Title: Paxip1, PAX-interacting protein 1, Mus musculus [Q6NZQ4]

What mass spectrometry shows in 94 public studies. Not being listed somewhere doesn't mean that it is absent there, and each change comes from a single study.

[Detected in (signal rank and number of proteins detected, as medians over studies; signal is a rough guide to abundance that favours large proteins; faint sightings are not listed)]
• MIN6 cells — rank 1800 of 8300 (1 study)
• mast cells — rank 1600 of 6600 (1 study)
• KP-1 cells — rank 1800 of 3600 (1 study)
• B cells — rank 2600 of 6800 (2 studies, 1400 to 3800)
• ML-1 cells — rank 2900 of 7000 (1 study)
• Th17 cells — rank 2800 of 6000 (1 study)
• intestinal crypts — rank 2400 of 4100 (1 study)
• testis — rank 3700 of 9600 (2 studies, 2300 to 5000)
• embryonic stem cells — rank 2900 of 5900 (12 studies, middle half 2600 to 3200)
• KPK cells — rank 2400 of 3700 (1 study)
• B16-F10 cells — rank 3400 of 7400 (1 study)
• activated CD4+ T cells — rank 2800 of 4600 (2 studies, 2600 to 3000)
• blood progenitor cells — rank 3800 of 8300 (1 study)
• retina — rank 3700 of 7300 (1 study)
• mIMCD3 cells — rank 3200 of 5400 (1 study)
• spermatocytes — rank 3700 of 7000 (1 study)
• Th2 cells — rank 3800 of 7200 (2 studies, 3400 to 4200)
• colon epithelial cells — rank 3800 of 6800 (3 studies, 3100 to 4300)
• activated B cells — rank 4000 of 7800 (2 studies, 3500 to 4600)
• subcutaneous adipose tissue — rank 4300 of 8700 (1 study)
• T cells — rank 3900 of 6800 (2 studies, 3100 to 4600)
• visceral adipose tissue — rank 4400 of 8700 (1 study)
• activated splenocytes — rank 3400 of 5000 (1 study)
• retinal progenitor cells — rank 3300 of 4700 (1 study)
• cytotoxic T cells — rank 4000 of 6700 (4 studies, 3900 to 4600)
• embryonic fibroblasts — rank 4400 of 7700 (3 studies, 3300 to 5800)
• anterior presomitic mesoderm — rank 4300 of 7500 (1 study)
• MH22a cells — rank 4000 of 6300 (1 study)
• somites — rank 4400 of 7500 (1 study)
• femur — rank 4000 of 6200 (1 study)
• microglia — rank 4300 of 7000 (3 studies, 3100 to 4400)
• CD8+ T cells — rank 4200 of 6800 (7 studies, 2400 to 4900)
• glomerulus — rank 4100 of 6300 (1 study)
• posterior presomitic mesoderm — rank 4400 of 7400 (1 study)
• spermatogonia — rank 4400 of 7300 (1 study)
• CD4+ T cells — rank 4400 of 7100 (5 studies, 3400 to 4600)
• pluripotent stem cells — rank 4400 of 7000 (1 study)
• head — rank 4000 of 5800 (1 study)
• brown adipose tissue — rank 4700 of 7900 (1 study)
• CGR8 cells — rank 4200 of 6000 (1 study)
• lymph node T cells — rank 4500 of 7000 (1 study)
• MutuDC cells — rank 4400 of 6400 (1 study)
• IMG microglial cells — rank 4700 of 7300 (1 study)
• hepatoma cells — rank 5200 of 8600 (1 study)
• spinal cord macrophages — rank 5200 of 8400 (1 study)
• bone marrow-derived macrophages — rank 4800 of 7000 (2 studies, 4200 to 5300)
• thymus — rank 5400 of 8000 (1 study)
• spleen — rank 5700 of 8700 (2 studies, 5500 to 5900)
• glomeruli — rank 6200 of 9700 (1 study)
• kidney — rank 6800 of 11000 (1 study)

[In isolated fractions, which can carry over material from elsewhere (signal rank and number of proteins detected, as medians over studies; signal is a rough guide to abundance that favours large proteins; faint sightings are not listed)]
• embryonic stem cells, nuclear extract — rank 1000 of 3800 (1 study)
• embryonic stem cells, chromatin — rank 1600 of 7900 (1 study)

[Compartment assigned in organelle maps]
• nuclear chromatin — E14TG2a cells
• chromatin — E14TG2a cells

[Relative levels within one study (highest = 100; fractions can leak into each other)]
• fractions of neural stem cells: nucleus 100, whole 30, cytosol 12

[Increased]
• chromatin purified by SPACE from 46C mouse embryonic stem cells; 2i + LIF medium vs serum + LIF medium: 2.2× (n=2)
• intestinal epithelial cells isolated from the colon of mice; wild-type Citrobacter rodentium infection vs uninfected: 1.3× (n=2)

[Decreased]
• primary B cells from mouse lymph nodes; activated vs naive: 1.5× (n=3)
• CD19+ B cells sorted from lymph nodes of adult C57BL/6 mice; LPS and IL-4 (24 h) vs naive: 1.6× (n=3)
• membrane fraction of bone marrow cells from INR leukemic mice co-cultured with bone marrow endothelial cells; Compound 27 Elovl1 inhibitor (7 days) vs vehicle: 2.4× (n=3)
• mouse E14Tg2a embryonic stem cells; serum/LIF steady state vs 2iL ground state: 3.5× (n=3)
• mouse E14Tg2a embryonic stem cells; epiblast-like stem cells (72 h) vs 2iL ground state: 3.1× (n=3)
• mouse E14Tg2a embryonic stem cells; 2iL to serum/LIF for 1 day vs 2iL: 2.1× (n=3)
• mouse E14Tg2a embryonic stem cells; 2iL to serum/LIF for 3 days vs 2iL: 2.9× (n=3)
• mouse E14Tg2a embryonic stem cells; 2iL to serum/LIF for 7 days vs 2iL: 3.4× (n=3)
• kidney of C57BL/6J mice; 4 weeks vs 1 week of age: 2× (n=10)
• cultured primary mouse mast cells; IL-4 and IL-33 vs untreated: 1.7× (n=4)
• cultured primary mouse mast cells; IgE, IL-4 and IL-33 vs untreated: 1.5× (n=4)
• sorted male germ cells from mouse testis; early diplotene vs late pachytene spermatocytes: 1.8× (n=3)

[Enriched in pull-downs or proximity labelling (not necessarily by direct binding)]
• DNA pull-downs from nuclear extracts of mouse 38B9 pre-B lymphoma cells; wild-type Emu enhancer bait vs Emu enhancer with reversed CORE sequence bait: 2.2× (n=6)
• ChIP pull-downs of crosslinked chromatin from mouse R1E embryonic stem cells; TRF2 ChIP vs IgG ChIP: 78× (n=4)
• streptavidin pull-downs from mouse gastruloids expressing a p300 proximity-labelling fusion; biotin-labelled p300 proximity pull-down vs no-biotin control: 4.3× (n=3)
• streptavidin pull-downs of biotinylated proteins from S-phase synchronized mouse NIH3T3 cells; MCM2-TurboID pull-down vs control: quantified only in MCM2 (n=2)
• streptavidin pull-downs of biotinylated proteins from S-phase synchronized mouse NIH3T3 cells; POLE3-TurboID pull-down vs control: quantified only in POLE3 (n=2)

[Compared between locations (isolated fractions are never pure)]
• mouse neural stem cells; nucleus vs whole cell input: 3.3× higher (n=4)
• mouse neural stem cells; nucleus vs cytosol: 8.3× higher (n=4)

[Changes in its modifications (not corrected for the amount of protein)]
• S2 phosphorylation (Q6NZQ4): mouse embryonic stem cells grown in SILAC medium; etoposide (0.5 µM, 4 h) vs untreated: 4.2× higher (n=2)
• S223 phosphorylation (Q6NZQ4): ULK1/ULK2 double knockout mouse embryonic fibroblasts; HBSS starvation (1 h) vs fed DMEM, in ULK1-re-expressing cells: 3.5× lower (n=5)
• S223 phosphorylation (Q6NZQ4): mouse embryonic stem cells (E14TG2a) differentiated towards epiblast-like cells; 72 h of epiblast-like cell induction vs untreated: 5.1× lower (n=4)
• S230 phosphorylation (Q6NZQ4): mouse Ba/F3 pro-B cells expressing JAK2; ruxolitinib and EPO vs EPO alone, wild-type JAK2: 2.2× lower (n=4)
• S230 phosphorylation (Q6NZQ4): mouse embryonic stem cells (E14TG2a) differentiated towards epiblast-like cells; 72 h of epiblast-like cell induction vs untreated: 5.2× lower (n=4)
• S230 phosphorylation (Q6NZQ4): quiescent primary lung fibroblasts from mice, grown to confluence in culture; 32 °C vs 37 °C, both in 350 mOsm/l medium: 1.5× higher (n=2)
• S327 phosphorylation (Q6NZQ4): mouse embryonic stem cells grown in SILAC medium; etoposide (0.5 µM, 4 h) vs untreated: 1.9× lower (n=2)